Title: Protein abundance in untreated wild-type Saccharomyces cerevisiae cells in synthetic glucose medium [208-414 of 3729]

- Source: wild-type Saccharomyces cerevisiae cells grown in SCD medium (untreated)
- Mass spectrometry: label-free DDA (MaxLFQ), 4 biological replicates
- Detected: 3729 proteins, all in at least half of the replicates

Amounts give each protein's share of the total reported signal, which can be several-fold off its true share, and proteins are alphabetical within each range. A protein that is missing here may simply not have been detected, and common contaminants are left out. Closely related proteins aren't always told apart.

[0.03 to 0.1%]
- AAC1
- ACB1
- ADE13
- ADE57
- ADH6
- APA1
- APE2
- APE3
- ARB1
- ARF1
- ARG3
- ARG4
- ARG5,6
- ARG8
- ARO2
- ARO8
- ASN2
- ATP3
- BGL2
- CAM1
- CBF5
- CCT2
- CCT3
- CCT4
- CCT5
- CCT7
- CCT8
- CDC33
- CDS1
- CHC1
- CLU1
- CMD1
- COF1
- COP1
- COR1
- CPA1
- CPR6
- DBP2
- DEF1
- DLD3
- DPM1
- DUG1
- DYS1
- ECM33
- EPL1
- ERG11
- FAA1
- FKS1
- FRS1
- FRS2
- FUN12
- GAS1
- GCD11
- GCN1
- GET3
- GFA1
- GIS2
- GLN1
- GLN4
- GLT1
- GPD2
- GUK1
- GVP36
- HGH1
- HIS1
- HOM3
- HSP10
- HSP104
- HTA2/HTA1
- HTS1
- IDH1
- IDP1
- ILV1
- ILV3
- ILV6
- IMD4
- KES1
- LAT1
- LEU4
- LIA1
- LPD1
- LYS2
- MBF1
- MET17
- MIR1
- MIS1
- MLC1
- MMF1
- MRH1
- MVD1
- NCL1
- NDE1
- NEW1
- NIP1
- NOG1
- NOP1
- NOP56
- NOP58
- NPL3
- NSR1
- NTF2
- OYE2
- PAA1
- PDA1
- PDB1
- PHO88
- PIL1
- PMI40
- PRO2
- PRO3
- PRT1
- PYC1
- PYK2
- PYP1
- QCR2
- RLI1
- RNA1
- RNR2
- RNR4
- RPA135
- RPA190
- RPL24B
- RPL37A
- RPL42B/RPL42A
- RPL43B/RPL43A
- RPN1
- RPP1B
- RPS0B
- RPS23B/RPS23A
- RPS29A
- RPS30B/RPS30A
- RRP5
- RTN1
- RVB1
- SAC1
- SAC6
- SAR1
- SBP1
- SCS2
- SEC13
- SEC14
- SEC21
- SEC23
- SEC26
- SEC27
- SEC31
- SGT2
- SHM1
- SIS1
- SNU13
- SPC110
- SPE3
- SPF1
- SRO9
- SUI1
- SUI2
- SUI3
- SUP35
- SUP45
- TCP1
- THR1
- TIF3
- TIF34
- TIF4631
- TIF5
- TOM70
- TPM1
- TRR1
- TRX1
- TUB2
- TUF1
- TY2B-LR1
- TYS1
- UBA1
- UGP1
- URA1
- URA3
- URA5
- URA7
- VMA10
- VMA13
- VMA4
- VMA5
- VMA6
- VPS1
- WRS1
- YMR099C
- YMR226C
- YNL247W
- YRA1
- YRB1
- ZPR1
- ZUO1
- ZWF1

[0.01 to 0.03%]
- ADE12
- AHA1
- ARX1
- ATP5
- HIS7
- HSP82
- NPT1
- SSB2
- TRP2
- TRP3
- UBC4
- YGR054W
- YNL134C